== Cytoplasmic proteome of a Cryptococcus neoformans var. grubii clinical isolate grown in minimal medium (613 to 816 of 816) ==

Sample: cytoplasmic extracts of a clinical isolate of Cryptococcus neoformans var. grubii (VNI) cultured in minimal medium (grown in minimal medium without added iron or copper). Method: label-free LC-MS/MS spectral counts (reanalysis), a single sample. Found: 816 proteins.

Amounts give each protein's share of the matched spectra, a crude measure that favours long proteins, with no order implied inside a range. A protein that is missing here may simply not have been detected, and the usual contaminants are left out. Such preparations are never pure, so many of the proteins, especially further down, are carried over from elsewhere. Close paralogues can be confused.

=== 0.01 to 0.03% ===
* CDA2 Chitin deacetylase 2
* CNA1 Serine/threonine-protein phosphatase 2B catalytic subunit A1
* CNAG_00084 glutamine--tRNA ligase
* CNAG_00280 Complement component 1 Q subcomponent-binding protein, mitochondrial
* CNAG_00288 Oligoribonuclease
* CNAG_00293 Ras-like protein
* CNAG_00448 V-type proton ATPase subunit
* CNAG_00461 Glucosidase 2 subunit beta
* CNAG_00534 Uncharacterized protein
* CNAG_00573 NADH dehydrogenase (Ubiquinone) 1 alpha subcomplex 6
* CNAG_00600 Capsular associated protein
* CNAG_00605 Cytoplasmic protein
* CNAG_00662 Carboxymethylenebutenolidase
* CNAG_00701 CAP64 gene product-related
* CNAG_00819 40S ribosomal protein S30
* CNAG_00921 Glutathione transferase
* CNAG_00934 Allantoinase
* CNAG_00935 DNA-binding protein
* CNAG_00966 Aromatic-L-amino-acid decarboxylase
* CNAG_00976 Carbamoyl phosphate synthase arginine-specific small chain
* CNAG_00994 Protein mago nashi
* CNAG_01091 U5 small nuclear ribonucleoprotein component
* CNAG_01106 V-type proton ATPase subunit a
* CNAG_01108 Allantoicase
* CNAG_01144 Replication protein A subunit
* CNAG_01155 glycerol kinase
* CNAG_01172 Right handed beta helix domain-containing protein
* CNAG_01179 DNA-directed RNA polymerases I and III subunit RPAC1
* CNAG_01198 Sm protein F
* CNAG_01235 DNA-directed RNA polymerase subunit beta
* CNAG_01241 Enzyme regulator
* CNAG_01553 CORD and CS domain-containing protein
* CNAG_01666 LSM complex subunit LSm2
* CNAG_01761 MARVEL domain-containing protein
* CNAG_01794 2-hydroxyacid dehydrogenase
* CNAG_01822 Stress-response A/B barrel domain-containing protein
* CNAG_01900 Nudix hydrolase domain-containing protein
* CNAG_02074 Mitochondrial-processing peptidase subunit alpha
* CNAG_02079 Cytoplasmic protein
* CNAG_02181 Dihydrokaempferol 4-reductase
* CNAG_02202 Adenylyl-sulfate kinase
* CNAG_02209 Nucleolar protein 56
* CNAG_02223 Vacuolar protein sorting/targeting protein 10
* CNAG_02266 NADH-quinone oxidoreductase subunit B 2
* CNAG_02282 Inactive metallocarboxypeptidase ECM14
* CNAG_02400 Uncharacterized protein
* CNAG_02494 Pheromone-processing carboxypeptidase KEX1
* CNAG_02526 Uncharacterized protein
* CNAG_02542 protein-ribulosamine 3-kinase
* CNAG_02575 RAB small monomeric GTPase
* CNAG_02762 F-type H-transporting ATPase subunit G
* CNAG_02896 Hydroxymethylglutaryl-CoA synthase
* CNAG_02916 F-type H-transporting ATPase subunit F
* CNAG_02933 Quinone oxidoreductase
* CNAG_02941 PARP-type domain-containing protein
* CNAG_02991 Cofilin
* CNAG_03015 Ribosomal protein L37
* CNAG_03114 Inhibitor I9 domain-containing protein
* CNAG_03185 Low temperature-responsive protein
* CNAG_03270 Adenylosuccinate lyase
* CNAG_03271 Pre-mRNA-splicing factor PRP46
* CNAG_03420 Gly-Xaa carboxypeptidase
* CNAG_03509 Pyruvate dehydrogenase X component
* CNAG_03602 U3 small nucleolar RNA-associated protein 5
* CNAG_03637 ATP-dependent DNA helicase II subunit 2
* CNAG_03641 Eukaryotic translation initiation factor 3 subunit D
* CNAG_03673 Serine/threonine-protein phosphatase
* CNAG_03722 RAN protein binding protein
* CNAG_03730 DNA-directed RNA polymerase II subunit RPB11
* CNAG_03805 Vacuolar calcium ion transporter
* CNAG_03824 Solute carrier family 25 (Mitochondrial phosphate transporter), member 3
* CNAG_03832 Alpha 1,2-mannosyltransferase
* CNAG_03900 F-actin-capping protein subunit beta
* CNAG_03924 Nit protein 1
* CNAG_04050 Small nuclear ribonucleoprotein Sm D3
* CNAG_04111 Lectin, mannose-binding 2
* CNAG_04155 Small nuclear ribonucleoprotein E
* CNAG_04194 Protein transport protein SEC13
* CNAG_04221 fructose-2,6-bisphosphate 2-phosphatase
* CNAG_04378 NADH dehydrogenase [ubiquinone] 1 alpha subcomplex subunit 13
* CNAG_04415 Oxidoreductase
* CNAG_04467 Succinate-semialdehyde dehydrogenase
* CNAG_04475 Phosphoglycerate mutase
* CNAG_04485 Long-chain acyl-CoA synthetase
* CNAG_04566 Beta-flanking protein
* CNAG_04605 Sterol-4alpha-carboxylate 3-dehydrogenase (Decarboxylating)
* CNAG_04657 Short-chain dehydrogenase
* CNAG_04688 Acyl-CoA dehydrogenase
* CNAG_04694 Periodic tryptophan protein 1
* CNAG_04782 Calcineurin-like phosphoesterase domain-containing protein
* CNAG_04823 Peptidyl-prolyl cis-trans isomerase
* CNAG_04954 Enhancer of mRNA-decapping protein 4
* CNAG_04955 Oxidoreductase
* CNAG_04962 M protein repeat protein
* CNAG_05023 Maltose O-acetyltransferase
* CNAG_05120 Nicotinate phosphoribosyltransferase
* CNAG_05132 Cytochrome c oxidase subunit 4, mitochondrial
* CNAG_05197 NADH-ubiquinone oxidoreductase
* CNAG_05241 U6 snRNA-associated Sm-like protein LSm7
* CNAG_05299 Oxidoreductase
* CNAG_05314 ADP-ribosylation factor GTPase-activating protein 2/3
* CNAG_05355 E3 ubiquitin-protein ligase
* CNAG_05568 Septum formation protein Maf
* CNAG_05575 Thiaminase-2/PQQC domain-containing protein
* CNAG_05592 P-type Ca(2+) transporter
* CNAG_05607 Cytoplasmic protein
* CNAG_05623 Chorismate synthase
* CNAG_05721 Multifunctional beta-oxidation protein
* CNAG_05820 Tryptophan aminotransferase
* CNAG_05895 Protein CFT1
* CNAG_05997 Uncharacterized protein
* CNAG_06096 Tricarboxylate carrier
* CNAG_06098 Glucosamine-6-phosphate isomerase
* CNAG_06106 Chaperone regulator
* CNAG_06170 S-formylglutathione hydrolase
* CNAG_06302 SnoaL-like domain-containing protein
* CNAG_06371 Guanine deaminase
* CNAG_06399 SH3 domain-containing protein
* CNAG_06555 aromatic-amino-acid transaminase
* CNAG_06617 Metallo-dependent phosphatase
* CNAG_06645 Methylenetetrahydrofolate dehydrogenase (NAD )
* CNAG_06670 HIV Tat-specific factor 1
* CNAG_06673 Maintenance of telomere capping protein 1
* CNAG_06694 5-hydroxyisourate hydrolase
* CNAG_06778 Serine-threonine kinase receptor-associated protein
* CNAG_07177 NADH dehydrogenase (Ubiquinone) Fe-S protein 3
* CNAG_07317 Inositol polyphosphate-related phosphatase domain-containing protein
* CNAG_07625 Plasma membrane protein
* CNAG_07718 Actin cytoskeleton-regulatory complex protein PAN1
* CNAG_07956 WD repeat and SOF domain-containing protein 1
* MDE1 Methylthioribulose-1-phosphate dehydratase
* TEF3 Elongation factor 3
* TIF32 Eukaryotic translation initiation factor 3 subunit A
* TIF34 Eukaryotic translation initiation factor 3 subunit I
* TRP1 Multifunctional tryptophan biosynthesis protein
* URE7 Urease accessory protein 7

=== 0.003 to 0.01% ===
* CNAG_00589 5-formyltetrahydrofolate cyclo-ligase
* CNAG_00641 Transcription elongation factor SPT5
* CNAG_00775 U3 small nucleolar RNA-associated protein 15
* CNAG_00854 C-8 sterol isomerase
* CNAG_00897 Glucosidase
* CNAG_00988 Importin-95
* CNAG_01063 WD-repeat protein mip1
* CNAG_01099 Cleavage and polyadenylation specificity factor subunit 2
* CNAG_01186 Uncharacterized protein
* CNAG_01229 L-lactate dehydrogenase (cytochrome)
* CNAG_01231 Agmatinase
* CNAG_01257 Aldo-keto reductase
* CNAG_01417 Uncharacterized protein
* CNAG_01475 sphingolipid C(9)-methyltransferase
* CNAG_01519 Endonuclease/exonuclease/phosphatase
* CNAG_01600 Glutamate-rich WD repeat-containing protein 1
* CNAG_01704 Mechanosensitive ion channel protein
* CNAG_01726 FACT complex subunit
* CNAG_01878 Myo-inositol 2-dehydrogenase
* CNAG_01952 Aryl-alcohol dehydrogenase
* CNAG_01961 MSP domain-containing protein
* CNAG_02022 DNA-directed RNA polymerase II subunit RPB3
* CNAG_02078 Hydrolase
* CNAG_02140 NADH dehydrogenase [ubiquinone] 1 alpha subcomplex subunit
* CNAG_02301 Lupus La protein
* CNAG_02335 Sugar phosphate phosphatase
* CNAG_02422 Uncharacterized protein
* CNAG_02442 PITH domain-containing protein
* CNAG_02472 Transmembrane 9 superfamily member
* CNAG_02661 Asl1-like glycosyl hydrolase catalytic domain-containing protein
* CNAG_02851 Threonine aldolase
* CNAG_02965 PITH domain-containing protein
* CNAG_02998 Nuclear protein
* CNAG_03084 Endoribonuclease L-PSP
* CNAG_03173 DNA damage-binding protein 1
* CNAG_03262 Inositol-1-monophosphatase
* CNAG_03544 Uncharacterized protein
* CNAG_03584 Prp8 binding protein
* CNAG_03677 Uncharacterized protein
* CNAG_03789 Ribosome assembly factor mrt4
* CNAG_03882 6-phosphogluconolactonase
* CNAG_03959 Uncharacterized protein
* CNAG_04043 CENP-V/GFA domain-containing protein
* CNAG_04067 Haloacid dehalogenase, type II
* CNAG_04326 Malate dehydrogenase (Oxaloacetate-decarboxylating)
* CNAG_04530 DNA-binding protein
* CNAG_04636 Metacaspase-1
* CNAG_04677 Xylitol dehydrogenase
* CNAG_04690 Acylpyruvate hydrolase
* CNAG_04715 Dolichyl-diphosphooligosaccharide--protein glycosyltransferase subunit 1
* CNAG_04743 Dolichyl-diphosphooligosaccharide--protein glycosyltransferase subunit WBP1
* CNAG_04744 Mannose-6-phosphate isomerase
* CNAG_04896 Tyrosine--tRNA ligase
* CNAG_04906 26S protease regulatory subunit 10B
* CNAG_05001 Thioredoxin domain-containing protein
* CNAG_05050 ADP-ribosylation factor GTPase-activating protein 1
* CNAG_05069 Ubiquinol-cytochrome c reductase subunit 10
* CNAG_05154 Membrane fraction protein
* CNAG_05723 Alcohol dehydrogenase
* CNAG_05762 Large subunit acidic ribosomal protein P2
* CNAG_06291 Deacetylase
* CNAG_06360 Alcohol dehydrogenase
* CNAG_06554 FAD dependent oxidoreductase
* CNAG_07719 26S proteasome regulatory subunit 7 homolog
* CNAG_07838 Cytoplasmic protein
* FRR1 FK506-binding protein 1
* HAM1 Putative cell signaling protein HAM1
* J9VHQ7 Uncharacterized protein